**Staufen2 knockdown versus control shRNA in cultured rat cortical neurons**

Rat cortical neurons in culture were transduced with a lentiviral shRNA against Staufen2 or with a control shRNA, and their whole-cell proteomes were compared. Staufen2 is a double-stranded RNA-binding protein that packages mRNAs into transport granules and delivers them to dendrites, where they can be translated locally.

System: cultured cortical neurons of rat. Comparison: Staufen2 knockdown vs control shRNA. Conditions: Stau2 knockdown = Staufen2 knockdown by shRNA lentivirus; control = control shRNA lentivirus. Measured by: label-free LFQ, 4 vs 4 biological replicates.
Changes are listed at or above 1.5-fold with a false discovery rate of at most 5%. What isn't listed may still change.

Of 4538 proteins compared, 7 were higher and 16 lower in “Stau2 knockdown” than in “control”.

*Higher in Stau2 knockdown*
Prkar1a (cAMP-dependent protein kinase type I-alpha regulatory subunit): 1.9-fold, 4/4 agree; Prkar1b (cAMP-dependent protein kinase type I-beta regulatory subunit): 1.8-fold, 4/4 agree; Plekhd1 (Pleckstrin homology domain-containing family D member 1): 1.8-fold, 3/3 agree; Pcna (Proliferating cell nuclear antigen): 1.6-fold, 4/4 agree; Bicd2 (Bicaudal D homolog 2 (Drosophila)): 1.6-fold, 4/4 agree; Hap1 (Huntingtin-associated protein 1): 1.5-fold, 4/4 agree.

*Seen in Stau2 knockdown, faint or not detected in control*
Rogdi (Protein rogdi homolog): 4/4 replicates.

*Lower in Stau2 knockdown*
Stau2 (Double-stranded RNA-binding protein Staufen homolog 2): 3.8-fold, 4/4 agree; Cplx1 (Complexin-1): 2.2-fold, 4/4 agree; Bmerb1 (bMERB domain-containing protein 1): 2.1-fold, 3/3 agree; Elovl4 (Elongation of very long chain fatty acids protein): 2-fold, 3/3 agree; Ybx3 (Y-box-binding protein 3): 2-fold, 4/4 agree; Nherf1 (Na(+)/H(+) exchange regulatory cofactor NHE-RF1): 1.8-fold, 4/4 agree; Dnajb14 (DnaJ homolog subfamily B member 14): 1.8-fold, 4/4 agree; Fez1 (Fasciculation and elongation protein zeta-1): 1.8-fold, 4/4 agree; Ppp2r1b (Serine/threonine-protein phosphatase 2A 65 kDa regulatory subunit A beta isoform): 1.7-fold, 4/4 agree; Rfk: 1.7-fold, 4/4 agree; Synj1 (Synaptojanin-1): 1.6-fold, 4/4 agree; Clip3 (CAP-GLY domain containing linker protein 3): 1.6-fold, 4/4 agree; Gad2 (Glutamate decarboxylase 2): 1.6-fold, 4/4 agree; Arhgap23 (Rho GTPase activating protein 23): 1.5-fold, 4/4 agree; Cbr3 (Carbonyl reductase [NADPH] 3): 1.5-fold, 3/3 agree; Cd81 (CD81 antigen): 1.5-fold, 4/4 agree.

Among the proteins that increase are both type I regulatory subunits of protein kinase A (Prkar1a, Prkar1b), along with the dynein adaptors Bicd2 and Hap1. The proteins that decrease include the presynaptic proteins complexin-1 and synaptojanin-1 and the GABA-synthesizing enzyme Gad2. The knockdown relied on a single shRNA, so off-target effects cannot be excluded.